**Metabolites in human monocyte-derived macrophages after 72 h of LPS plus immune complexes (M2b) versus unpolarized M0**

Macrophages derived from human blood CD14+ monocytes with M-CSF were stimulated with bacterial lipopolysaccharide and immune complexes for 72 hours to produce the M2b phenotype, and compared with M0 macrophages maintained for 72 hours in M-CSF alone. Whole-cell extracts were profiled by untargeted reversed-phase LC-MS in positive mode. M2b macrophages share LPS-driven inflammatory signalling with M1 cells but are activated through Fc-gamma receptors rather than interferon-gamma.

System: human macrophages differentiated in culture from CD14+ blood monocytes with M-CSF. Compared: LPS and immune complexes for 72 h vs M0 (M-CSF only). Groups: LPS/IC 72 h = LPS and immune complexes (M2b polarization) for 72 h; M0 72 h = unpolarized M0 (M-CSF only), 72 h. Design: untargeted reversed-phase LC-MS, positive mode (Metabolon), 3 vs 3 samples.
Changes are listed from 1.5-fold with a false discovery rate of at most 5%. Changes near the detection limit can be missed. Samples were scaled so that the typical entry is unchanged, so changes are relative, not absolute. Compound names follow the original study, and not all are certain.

Of 297 compounds compared, 3 were higher and 1 lower in “LPS/IC 72 h” than in “M0 72 h”.

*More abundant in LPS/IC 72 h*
Kynurenine: 18-fold, 3/3 agree, q=0.02.

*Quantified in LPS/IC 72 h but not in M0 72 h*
N-Formylanthranilic acid: 3/3 replicates; 1-Methylnicotinamide: 3/3 replicates.

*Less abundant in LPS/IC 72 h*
Tryptophan: 31-fold, 3/3 agree, q=0.02.

Tryptophan drops steeply while kynurenine and N-formylanthranilic acid appear or rise, all steps of tryptophan breakdown through the kynurenine pathway, which LPS can induce via IDO1. 1-Methylnicotinamide, a product of nicotinamide N-methyltransferase, was detected only in the stimulated cells. The LPS plus immune complex cultures at this time point gave weaker overall signal than the M0 cultures, possibly from cell loss, so metabolites reported only in M0 cells should be read with care.